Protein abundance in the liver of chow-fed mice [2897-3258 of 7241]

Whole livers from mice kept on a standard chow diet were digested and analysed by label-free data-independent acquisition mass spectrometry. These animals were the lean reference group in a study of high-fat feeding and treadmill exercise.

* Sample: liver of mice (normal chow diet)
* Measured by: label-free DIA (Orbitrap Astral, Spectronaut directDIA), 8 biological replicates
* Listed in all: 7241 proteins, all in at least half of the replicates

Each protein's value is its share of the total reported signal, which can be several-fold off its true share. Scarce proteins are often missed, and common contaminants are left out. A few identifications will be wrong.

2897. Dhodh – Dihydroorotate dehydrogenase (quinone), mitochondrial; 32 ppm
2898. Commd9 – COMM domain-containing protein 9; 32 ppm
2899. Pik3ap1 – Phosphoinositide 3-kinase adapter protein 1; 32 ppm
2900. Mlx – Max-like protein X; 32 ppm
2901. Ube2z – Ubiquitin-conjugating enzyme E2 Z; 32 ppm
2902. Chac2 – Putative glutathione-specific gamma-glutamylcyclotransferase 2; 32 ppm
2903. Prune1 – Exopolyphosphatase PRUNE1; 32 ppm
2904. Sigirr – Single Ig IL-1-related receptor; 32 ppm
2905. Rimoc1 – RAB7A-interacting MON1-CCZ1 complex subunit 1; 32 ppm
2906. Qsox1 – Sulfhydryl oxidase 1; 32 ppm
2907. Ppp3cb – Serine/threonine-protein phosphatase 2B catalytic subunit beta isoform; 32 ppm
2908. Zpr1 – Zinc finger protein ZPR1; 32 ppm
2909. Acot9 – Acyl-coenzyme A thioesterase 9, mitochondrial; 32 ppm
2910. Golt1a – Vesicle transport protein GOT1A; 32 ppm
2911. Letmd1 – LETM1 domain-containing protein 1; 32 ppm
2912. Prpf38a – Pre-mRNA-splicing factor 38A; 32 ppm
2913. Dmac2l – ATP synthase subunit s, mitochondrial; 32 ppm
2914. Commd8 – COMM domain-containing protein 8; 32 ppm
2915. Atpaf2 – ATP synthase mitochondrial F1 complex assembly factor 2; 32 ppm
2916. Ing1 – Inhibitor of growth protein 1; 32 ppm
2917. Msi2 – RNA-binding protein Musashi homolog 2; 32 ppm
2918. Rab3gap2 – Rab3 GTPase-activating protein non-catalytic subunit; 32 ppm
2919. Glg1 – Golgi apparatus protein 1; 31 ppm
2920. Marchf5 – E3 ubiquitin-protein ligase MARCHF5; 31 ppm
2921. Pak2 – Serine/threonine-protein kinase PAK 2; 31 ppm
2922. Afg1l – AFG1-like ATPase; 31 ppm
2923. Ehd4 – EH domain-containing protein 4; 31 ppm
2924. Ubac1 – Ubiquitin-associated domain-containing protein 1; 31 ppm
2925. Clcc1 – Chloride channel CLIC-like protein 1; 31 ppm
2926. Parp4 – Protein mono-ADP-ribosyltransferase PARP4; 31 ppm
2927. Zc3h15 – Zinc finger CCCH domain-containing protein 15; 31 ppm
2928. Prpsap2 – Phosphoribosyl pyrophosphate synthase-associated protein 2; 31 ppm
2929. Nasp – Nuclear autoantigenic sperm protein; 31 ppm
2930. Sod3 – Extracellular superoxide dismutase [Cu-Zn]; 31 ppm
2931. Mpv17 – Mitochondrial inner membrane protein Mpv17; 31 ppm
2932. Abcg5 – ATP-binding cassette sub-family G member 5; 31 ppm
2933. Scamp3 – Secretory carrier-associated membrane protein 3; 31 ppm
2934. Llgl2 – LLGL scribble cell polarity complex component 2; 31 ppm
2935. Csnk2b – Casein kinase II subunit beta; 31 ppm
2936. Mtss1 – Protein MTSS 1; 31 ppm
2937. Numb – Protein numb homolog; 31 ppm
2938. Arhgdib – Rho GDP-dissociation inhibitor 2; 31 ppm
2939. Ciao1 – Probable cytosolic iron-sulfur protein assembly protein CIAO1; 31 ppm
2940. Gbp7 – Guanylate-binding protein 7; 31 ppm
2941. Exoc2 – Exocyst complex component 2; 31 ppm
2942. Rdh14 – Retinol dehydrogenase 14; 31 ppm
2943. Scfd2 – Sec1 family domain-containing protein 2; 31 ppm
2944. Safb – Scaffold attachment factor B1; 31 ppm
2945. Cep170 – Centrosomal protein of 170 kDa; 31 ppm
2946. Stx7 – Syntaxin-7; 31 ppm
2947. Gnl1 – Guanine nucleotide-binding protein-like 1; 31 ppm
2948. Lamc1 – Laminin subunit gamma-1; 31 ppm
2949. Cyp17a1 – Steroid 17-alpha-hydroxylase/17,20 lyase; 31 ppm
2950. Herpud1 – Homocysteine-responsive endoplasmic reticulum-resident ubiquitin-like domain member 1 protein; 31 ppm
2951. Tap1 – Antigen peptide transporter 1; 31 ppm
2952. Itsn2 – Intersectin-2; 31 ppm
2953. Mrpl53 – Large ribosomal subunit protein mL53; 31 ppm
2954. Fam114a2 – Protein FAM114A2; 31 ppm
2955. Rexo2 – Oligoribonuclease, mitochondrial; 31 ppm
2956. Parl – Presenilin-associated rhomboid-like protein, mitochondrial; 31 ppm
2957. Vmp1 – Vacuole membrane protein 1; 31 ppm
2958. Ncbp1 – Nuclear cap-binding protein subunit 1; 31 ppm
2959. Atp6ap1 – V-type proton ATPase subunit S1; 31 ppm
2960. Vti1b – Vesicle transport through interaction with t-SNAREs homolog 1B; 31 ppm
2961. Dtymk – Thymidylate kinase; 31 ppm
2962. Mob2 – MOB kinase activator 2; 31 ppm
2963. Ppp4r3a – Serine/threonine-protein phosphatase 4 regulatory subunit 3A; 31 ppm
2964. Tmx3 – Protein disulfide-isomerase TMX3; 31 ppm
2965. Adap2 – Arf-GAP with dual PH domain-containing protein 2; 31 ppm
2966. Selenoi – Ethanolaminephosphotransferase 1; 31 ppm
2967. Ubp1 – Upstream-binding protein 1; 31 ppm
2968. Nudt5 – ADP-sugar pyrophosphatase; 31 ppm
2969. Srsf6 – Serine/arginine-rich splicing factor 6; 31 ppm
2970. Bco2 – Carotenoid-cleaving dioxygenase, mitochondrial; 31 ppm
2971. Phkg2 – Phosphorylase b kinase gamma catalytic chain, liver/testis isoform; 31 ppm
2972. Ubap2l – Ubiquitin-associated protein 2-like; 31 ppm
2973. Cyb5d2 – Neuferricin; 31 ppm
2974. Myom1 – Myomesin-1; 31 ppm
2975. Ppih – Peptidyl-prolyl cis-trans isomerase H; 31 ppm
2976. Fmnl2 – Formin-like protein 2; 31 ppm
2977. Srsf5 – Serine/arginine-rich splicing factor 5; 31 ppm
2978. Mrps12 – Small ribosomal subunit protein uS12m; 31 ppm
2979. Rock1 – Rho-associated protein kinase 1; 31 ppm
2980. Ppp2ca – Serine/threonine-protein phosphatase 2A catalytic subunit alpha isoform; 30 ppm
2981. Adck5 – Uncharacterized aarF domain-containing protein kinase 5; 30 ppm
2982. Lypla2 – Acyl-protein thioesterase 2; 30 ppm
2983. Slmap – Sarcolemmal membrane-associated protein; 30 ppm
2984. Lsm7 – U6 snRNA-associated Sm-like protein LSm7; 30 ppm
2985. Metap1 – Methionine aminopeptidase 1; 30 ppm
2986. Ldah – Lipid droplet-associated hydrolase; 30 ppm
2987. Trmt10c – tRNA methyltransferase 10 homolog C; 30 ppm
2988. Wbp11 – WW domain-binding protein 11; 30 ppm
2989. Ago2 – Protein argonaute-2; 30 ppm
2990. Rasip1 – Ras-interacting protein 1; 30 ppm
2991. Serpinf1 – Pigment epithelium-derived factor; 30 ppm
2992. Scn10a – Sodium channel protein type 10 subunit alpha; 30 ppm
2993. Ptpn1 – Tyrosine-protein phosphatase non-receptor type 1; 30 ppm
2994. Prps2 – Ribose-phosphate pyrophosphokinase 2; 30 ppm
2995. Rbm42 – RNA-binding protein 42; 30 ppm
2996. Nisch – Nischarin; 30 ppm
2997. Ttc1 – Tetratricopeptide repeat protein 1; 30 ppm
2998. Hmgb3 – High mobility group protein B3; 30 ppm
2999. Ago1 – Protein argonaute-1; 30 ppm
3000. Sumo1 – Small ubiquitin-related modifier 1; 30 ppm
3001. Stk3 – Serine/threonine-protein kinase 3; 30 ppm
3002. Jagn1 – Protein jagunal homolog 1; 30 ppm
3003. Zw10 – Centromere/kinetochore protein zw10 homolog; 30 ppm
3004. Dab2 – Disabled homolog 2; 30 ppm
3005. Ankrd28 – Serine/threonine-protein phosphatase 6 regulatory ankyrin repeat subunit A; 30 ppm
3006. Prkacb – cAMP-dependent protein kinase catalytic subunit beta; 30 ppm
3007. Cog7 – Conserved oligomeric Golgi complex subunit 7; 30 ppm
3008. Ap1s1 – AP-1 complex subunit sigma-1A; 30 ppm
3009. Septin4 – Septin-4; 30 ppm
3010. Lancl1 – Glutathione S-transferase LANCL1; 30 ppm
3011. Aars2 – Alanine--tRNA ligase, mitochondrial; 30 ppm
3012. Neu1 – Sialidase-1; 30 ppm
3013. Ecm1 – Extracellular matrix protein 1; 30 ppm
3014. Pik3r4 – Phosphoinositide 3-kinase regulatory subunit 4; 30 ppm
3015. Serpina6 – Corticosteroid-binding globulin; 30 ppm
3016. Il1r1 – Interleukin-1 receptor type 1; 30 ppm
3017. FRRS1 – Ferric-chelate reductase 1; 30 ppm
3018. Arhgap17 – Rho GTPase-activating protein 17; 30 ppm
3019. Agfg2 – Arf-GAP domain and FG repeat-containing protein 2; 30 ppm
3020. Pak1 – Serine/threonine-protein kinase PAK 1; 30 ppm
3021. Smarcc2 – SWI/SNF complex subunit SMARCC2; 30 ppm
3022. Washc3 – WASH complex subunit 3; 30 ppm
3023. Wdr77 – Methylosome protein WDR77; 30 ppm
3024. Oasl1 – 2'-5'-oligoadenylate synthase-like protein 1; 30 ppm
3025. Add3 – Gamma-adducin; 30 ppm
3026. Fscn1 – Fascin; 30 ppm
3027. Rilp – Rab-interacting lysosomal protein; 30 ppm
3028. Rbms1 – RNA-binding motif, single-stranded-interacting protein 1; 30 ppm
3029. Mrps18a – Large ribosomal subunit protein mL66; 30 ppm
3030. Prkra – Interferon-inducible double-stranded RNA-dependent protein kinase activator A; 30 ppm
3031. Trip10 – Cdc42-interacting protein 4; 30 ppm
3032. Q9CWB7 – Glutaredoxin-like protein C5orf63 homolog; 30 ppm
3033. Jak1 – Tyrosine-protein kinase JAK1; 30 ppm
3034. C1rl – Complement C1r subcomponent-like protein; 30 ppm
3035. Nelfcd – Negative elongation factor D; 29 ppm
3036. Actn2 – Alpha-actinin-2; 29 ppm
3037. Iba57 – Iron-sulfur cluster assembly factor IBA57, mitochondrial; 29 ppm
3038. Mrpl27 – Large ribosomal subunit protein bL27m; 29 ppm
3039. Lsm6 – U6 snRNA-associated Sm-like protein LSm6; 29 ppm
3040. Fuca1 – Tissue alpha-L-fucosidase; 29 ppm
3041. Npm3 – Nucleoplasmin-3; 29 ppm
3042. P06330 – Ig heavy chain V region AC38 205.12; 29 ppm
3043. Smim20 – Small integral membrane protein 20; 29 ppm
3044. Ppp3ca – Protein phosphatase 3 catalytic subunit alpha; 29 ppm
3045. Cnot9 – CCR4-NOT transcription complex subunit 9; 29 ppm
3046. Uba2 – SUMO-activating enzyme subunit 2; 29 ppm
3047. Cpsf7 – Cleavage and polyadenylation specificity factor subunit 7; 29 ppm
3048. Eml4 – Echinoderm microtubule-associated protein-like 4; 29 ppm
3049. Morf4l2 – Mortality factor 4-like protein 2; 29 ppm
3050. Fmo2 – Dimethylaniline monooxygenase [N-oxide-forming] 2; 29 ppm
3051. Dolpp1 – Dolichyldiphosphatase 1; 29 ppm
3052. Tlcd2 – TLC domain-containing protein 2; 29 ppm
3053. Mrpl21 – Large ribosomal subunit protein bL21m; 29 ppm
3054. Tgfbi – Transforming growth factor-beta-induced protein ig-h3; 29 ppm
3055. Snx7 – Sorting nexin-7; 29 ppm
3056. Babam2 – BRISC and BRCA1-A complex member 2; 29 ppm
3057. Nop2 – 28S rRNA (cytosine-C(5))-methyltransferase; 29 ppm
3058. Acbd3 – Golgi resident protein GCP60; 29 ppm
3059. Nudt14 – Uridine diphosphate glucose pyrophosphatase NUDT14; 29 ppm
3060. Thyn1 – Thymocyte nuclear protein 1; 29 ppm
3061. Pml – Protein PML; 29 ppm
3062. Aspa – Aspartoacylase; 29 ppm
3063. Mapre1 – Microtubule-associated protein RP/EB family member 1; 29 ppm
3064. Rae1 – mRNA export factor; 29 ppm
3065. Anp32e – Acidic leucine-rich nuclear phosphoprotein 32 family member E; 29 ppm
3066. Spg7 – Mitochondrial inner membrane m-AAA protease component paraplegin; 29 ppm
3067. Mrpl58 – Large ribosomal subunit protein mL62; 29 ppm
3068. Osgep – tRNA N6-adenosine threonylcarbamoyltransferase; 29 ppm
3069. Adar – Double-stranded RNA-specific adenosine deaminase; 29 ppm
3070. Mrps2 – Small ribosomal subunit protein uS2m; 29 ppm
3071. Exoc8 – Exocyst complex component 8; 29 ppm
3072. Cradd – Death domain-containing protein CRADD; 29 ppm
3073. Trappc5 – Trafficking protein particle complex subunit 5; 29 ppm
3074. Pbdc1 – Protein PBDC1; 29 ppm
3075. Mecp2 – Methyl-CpG-binding protein 2; 29 ppm
3076. Vamp7 – Vesicle-associated membrane protein 7; 29 ppm
3077. Adipor2 – Adiponectin receptor protein 2; 29 ppm
3078. Mtatp6 – ATP synthase F(0) complex subunit a; 29 ppm
3079. Emc10 – ER membrane protein complex subunit 10; 29 ppm
3080. Lztfl1 – Leucine zipper transcription factor-like protein 1; 29 ppm
3081. Nelfb – Negative elongation factor B; 28 ppm
3082. Commd10 – COMM domain-containing protein 10; 28 ppm
3083. Gng2 – Guanine nucleotide-binding protein G(I)/G(S)/G(O) subunit gamma-2; 28 ppm
3084. Cnpy3 – Protein canopy homolog 3; 28 ppm
3085. Eif2b2 – Translation initiation factor eIF2B subunit beta; 28 ppm
3086. Osbpl8 – Oxysterol-binding protein-related protein 8; 28 ppm
3087. Pard3 – Partitioning defective 3 homolog; 28 ppm
3088. Atp6v1c1 – V-type proton ATPase subunit C 1; 28 ppm
3089. Bysl – Bystin; 28 ppm
3090. Cryzl1 – Quinone oxidoreductase-like protein 1; 28 ppm
3091. Snta1 – Alpha-1-syntrophin; 28 ppm
3092. Hcfc1 – Host cell factor 1; 28 ppm
3093. Thumpd3 – tRNA (guanine(6)-N(2))-methyltransferase THUMP3; 28 ppm
3094. P01665 – Ig kappa chain V-III region PC 7043; 28 ppm
3095. Dysf – Dysferlin; 28 ppm
3096. Pisd – Phosphatidylserine decarboxylase proenzyme, mitochondrial; 28 ppm
3097. Cyp4f3 – Cytochrome P450 4F3; 28 ppm
3098. Nemf – Ribosome quality control complex subunit NEMF; 28 ppm
3099. Prmt1 – Protein arginine N-methyltransferase 1; 28 ppm
3100. Tapbpl – Tapasin-related protein; 28 ppm
3101. Arf2 – ADP-ribosylation factor 2; 28 ppm
3102. Mindy3 – Ubiquitin carboxyl-terminal hydrolase MINDY-3; 28 ppm
3103. Add1 – Alpha-adducin; 28 ppm
3104. Pex10 – Peroxisome biogenesis factor 10; 28 ppm
3105. Lsm1 – U6 snRNA-associated Sm-like protein LSm1; 28 ppm
3106. Ube3c – Ubiquitin-protein ligase E3C; 28 ppm
3107. Dis3l2 – DIS3-like exonuclease 2; 28 ppm
3108. Cstf3 – Cleavage stimulation factor subunit 3; 28 ppm
3109. Slc12a7 – Solute carrier family 12 member 7; 28 ppm
3110. Ppfibp2 – Liprin-beta-2; 28 ppm
3111. Shc1 – SHC-transforming protein 1; 28 ppm
3112. Tns3 – Tensin-3; 28 ppm
3113. Camk2g – Calcium/calmodulin-dependent protein kinase type II subunit gamma; 28 ppm
3114. Nup107 – Nuclear pore complex protein Nup107; 28 ppm
3115. Ndufaf7 – Protein arginine methyltransferase NDUFAF7, mitochondrial; 28 ppm
3116. Cds2 – Phosphatidate cytidylyltransferase 2; 28 ppm
3117. Mcam – Cell surface glycoprotein MUC18; 28 ppm
3118. Serpinh1 – Serpin H1; 28 ppm
3119. Timm10b – Mitochondrial import inner membrane translocase subunit Tim10 B; 28 ppm
3120. Fbxo3 – F-box only protein 3; 28 ppm
3121. Slc25a44 – Solute carrier family 25 member 44; 28 ppm
3122. Thrap3 – Thyroid hormone receptor-associated protein 3; 28 ppm
3123. Nfib – Nuclear factor 1 B-type; 28 ppm
3124. Phlda1 – Pleckstrin homology-like domain family A member 1; 28 ppm
3125. Timm10 – Mitochondrial import inner membrane translocase subunit Tim10; 28 ppm
3126. Cdc5l – Cell division cycle 5-like protein; 28 ppm
3127. Dalrd3 – DALR anticodon-binding domain-containing protein 3; 28 ppm
3128. Acot11 – Acyl-coenzyme A thioesterase 11; 28 ppm
3129. Wasf2 – Actin-binding protein WASF2; 28 ppm
3130. Hpn – Serine protease hepsin; 28 ppm
3131. Xpo6 – Exportin-6; 28 ppm
3132. Rnf14 – E3 ubiquitin-protein ligase RNF14; 27 ppm
3133. Mob1b – MOB kinase activator 1B; 27 ppm
3134. St3gal1 – CMP-N-acetylneuraminate-beta-galactosamide-alpha-2,3-sialyltransferase 1; 27 ppm
3135. Lin7c – Protein lin-7 homolog C; 27 ppm
3136. Kpna2 – Importin subunit alpha-1; 27 ppm
3137. Dnlz – DNL-type zinc finger protein; 27 ppm
3138. Unc45a – Protein unc-45 homolog A; 27 ppm
3139. Ppcdc – Phosphopantothenoylcysteine decarboxylase; 27 ppm
3140. Slco1a4 – Solute carrier organic anion transporter family member 1A4; 27 ppm
3141. Ift22 – Intraflagellar transport protein 22 homolog; 27 ppm
3142. Tars2 – Threonine--tRNA ligase, mitochondrial; 27 ppm
3143. Upp2 – Uridine phosphorylase 2; 27 ppm
3144. Nfia – Nuclear factor 1 A-type; 27 ppm
3145. Tymp – Thymidine phosphorylase; 27 ppm
3146. Prpf6 – Pre-mRNA-processing factor 6; 27 ppm
3147. Camk2b – Calcium/calmodulin-dependent protein kinase type II subunit beta; 27 ppm
3148. Ccz1 – Vacuolar fusion protein CCZ1 homolog; 27 ppm
3149. Cygb – Cytoglobin; 27 ppm
3150. Actn3 – Alpha-actinin-3; 27 ppm
3151. Nectin2 – Nectin-2; 27 ppm
3152. Abi1 – Abl interactor 1; 27 ppm
3153. Ndrg3 – Protein NDRG3; 27 ppm
3154. Tjp3 – Tight junction protein ZO-3; 27 ppm
3155. Exoc5 – Exocyst complex component 5; 27 ppm
3156. Mrps14 – Small ribosomal subunit protein uS14m; 27 ppm
3157. Pam16 – Mitochondrial import inner membrane translocase subunit TIM16; 27 ppm
3158. Cyth1 – Cytohesin-1; 27 ppm
3159. Nae1 – NEDD8-activating enzyme E1 regulatory subunit; 27 ppm
3160. Phka1 – Phosphorylase b kinase regulatory subunit alpha, skeletal muscle isoform; 27 ppm
3161. Galnt2 – Polypeptide N-acetylgalactosaminyltransferase 2; 27 ppm
3162. Sec62 – Translocation protein SEC62; 27 ppm
3163. Ctsl – Procathepsin L; 27 ppm
3164. Dnaja4 – DnaJ homolog subfamily A member 4; 27 ppm
3165. Erlec1 – Endoplasmic reticulum lectin 1; 27 ppm
3166. Ubfd1 – Ubiquitin domain-containing protein UBFD1; 27 ppm
3167. Stxbp2 – Syntaxin-binding protein 2; 27 ppm
3168. Hccs – Holocytochrome c-type synthase; 27 ppm
3169. Abhd4 – (Lyso)-N-acylphosphatidylethanolamine lipase; 27 ppm
3170. Ctif – CBP80/20-dependent translation initiation factor; 27 ppm
3171. Top2a – DNA topoisomerase 2-alpha; 27 ppm
3172. Daam1 – Disheveled-associated activator of morphogenesis 1; 27 ppm
3173. Hdac6 – Protein deacetylase HDAC6; 27 ppm
3174. Ptprf – Receptor-type tyrosine-protein phosphatase F; 27 ppm
3175. Lrba – Lipopolysaccharide-responsive and beige-like anchor protein; 27 ppm
3176. Rbm25 – RNA-binding protein 25; 27 ppm
3177. Heatr5b – HEAT repeat-containing protein 5B; 27 ppm
3178. Prkaa1 – 5'-AMP-activated protein kinase catalytic subunit alpha-1; 27 ppm
3179. Rwdd1 – RWD domain-containing protein 1; 27 ppm
3180. Ppil2 – RING-type E3 ubiquitin-protein ligase PPIL2; 27 ppm
3181. Pald1 – Paladin; 27 ppm
3182. Fbxo4 – F-box only protein 4; 27 ppm
3183. Erlin1 – Erlin-1; 27 ppm
3184. Acmsd – 2-amino-3-carboxymuconate-6-semialdehyde decarboxylase; 27 ppm
3185. Pdcl3 – Phosducin-like protein 3; 27 ppm
3186. Tbc1d17 – TBC1 domain family member 17; 26 ppm
3187. Sugct – Succinyl-CoA:glutarate CoA-transferase; 26 ppm
3188. Gtf2i – General transcription factor II-I; 26 ppm
3189. Atp5if1 – ATPase inhibitor, mitochondrial; 26 ppm
3190. Tspo – Translocator protein; 26 ppm
3191. Pex13 – Peroxisomal membrane protein PEX13; 26 ppm
3192. Pin1 – Peptidyl-prolyl cis-trans isomerase NIMA-interacting 1; 26 ppm
3193. Pde12 – 2',5'-phosphodiesterase 12; 26 ppm
3194. Polr2a – DNA-directed RNA polymerase II subunit RPB1; 26 ppm
3195. Nt5dc1 – 5'-nucleotidase domain-containing protein 1; 26 ppm
3196. Mettl13 – eEF1A lysine and N-terminal methyltransferase; 26 ppm
3197. Ppp4r1 – Serine/threonine-protein phosphatase 4 regulatory subunit 1; 26 ppm
3198. Sap18 – Histone deacetylase complex subunit SAP18; 26 ppm
3199. Fgf1 – Fibroblast growth factor 1; 26 ppm
3200. Slc25a51 – Mitochondrial nicotinamide adenine dinucleotide transporter SLC25A51; 26 ppm
3201. Nudt6 – Nucleoside diphosphate-linked moiety X motif 6; 26 ppm
3202. Aifm2 – Ferroptosis suppressor protein 1; 26 ppm
3203. Aqp1 – Aquaporin-1; 26 ppm
3204. Slc35b1 – Solute carrier family 35 member B1; 26 ppm
3205. Ints3 – Integrator complex subunit 3; 26 ppm
3206. Lancl2 – LanC-like protein 2; 26 ppm
3207. Snx18 – Sorting nexin-18; 26 ppm
3208. Atp6v1g1 – V-type proton ATPase subunit G 1; 26 ppm
3209. Asns – Asparagine synthetase [glutamine-hydrolyzing]; 26 ppm
3210. Tbc1d9b – TBC1 domain family member 9B; 26 ppm
3211. Pfdn5 – Prefoldin subunit 5; 26 ppm
3212. Slc23a1 – Solute carrier family 23 member 1; 26 ppm
3213. Elovl1 – Very long chain fatty acid elongase 1; 26 ppm
3214. Engase – Cytosolic endo-beta-N-acetylglucosaminidase; 26 ppm
3215. Gyg1 – Glycogenin-1; 26 ppm
3216. Pcf11 – Pre-mRNA cleavage complex 2 protein Pcf11; 26 ppm
3217. Pde3b – cGMP-inhibited 3',5'-cyclic phosphodiesterase 3B; 26 ppm
3218. Mbl1 – Mannose-binding protein A; 26 ppm
3219. Itpa – Inosine triphosphate pyrophosphatase; 26 ppm
3220. Clec2d – C-type lectin domain family 2 member D; 26 ppm
3221. Mios – GATOR2 complex protein MIOS; 26 ppm
3222. Ninj1 – Ninjurin-1; 26 ppm
3223. Sp100/Csprs – Nuclear autoantigen Sp-100; 26 ppm
3224. Stab1 – Stabilin-1; 26 ppm
3225. Pithd1 – PITH domain-containing protein 1; 26 ppm
3226. Xrcc6 – X-ray repair cross-complementing protein 6; 26 ppm
3227. Bpnt2 – Golgi-resident adenosine 3',5'-bisphosphate 3'-phosphatase; 26 ppm
3228. Dnase2 – Deoxyribonuclease-2-alpha; 26 ppm
3229. Atxn2 – Ataxin-2; 26 ppm
3230. Mrpl50 – Large ribosomal subunit protein mL50; 26 ppm
3231. Adipoq – Adiponectin; 26 ppm
3232. Brk1 – Protein BRICK1; 26 ppm
3233. Exoc7 – Exocyst complex component 7; 26 ppm
3234. Ifitm2 – Interferon-induced transmembrane protein 2; 26 ppm
3235. Eny2 – Transcription and mRNA export factor ENY2; 26 ppm
3236. Mapk10 – Mitogen-activated protein kinase 10; 25 ppm
3237. Lpin2 – Phosphatidate phosphatase LPIN2; 25 ppm
3238. Adprm – Manganese-dependent ADP-ribose/CDP-alcohol diphosphatase; 25 ppm
3239. Cox7a2l – Cytochrome c oxidase subunit 7A2-like, mitochondrial; 25 ppm
3240. Wrnip1 – ATPase WRNIP1; 25 ppm
3241. Fxr1 – RNA-binding protein FXR1; 25 ppm
3242. Chmp4b – Charged multivesicular body protein 4b; 25 ppm
3243. Pcna – Proliferating cell nuclear antigen; 25 ppm
3244. Slc25a32 – Solute carrier family 25 member 32; 25 ppm
3245. Clpb – Mitochondrial disaggregase; 25 ppm
3246. Slco2a1 – Solute carrier organic anion transporter family member 2A1; 25 ppm
3247. Bcap29 – B-cell receptor-associated protein 29; 25 ppm
3248. Ganc – Neutral alpha-glucosidase C; 25 ppm
3249. Mrps25 – Small ribosomal subunit protein mS25; 25 ppm
3250. Inpp5b – Type II inositol 1,4,5-trisphosphate 5-phosphatase; 25 ppm
3251. Eif3m – Eukaryotic translation initiation factor 3 subunit M; 25 ppm
3252. Entpd8 – Ectonucleoside triphosphate diphosphohydrolase 8; 25 ppm
3253. Ccar1 – Cell division cycle and apoptosis regulator protein 1; 25 ppm
3254. Uros – Uroporphyrinogen-III synthase; 25 ppm
3255. Bola3 – BolA-like protein 3; 25 ppm
3256. Minpp1 – Multiple inositol polyphosphate phosphatase 1; 25 ppm
3257. Tmod1 – Tropomodulin-1; 25 ppm
3258. Cherp – Calcium homeostasis endoplasmic reticulum protein; 25 ppm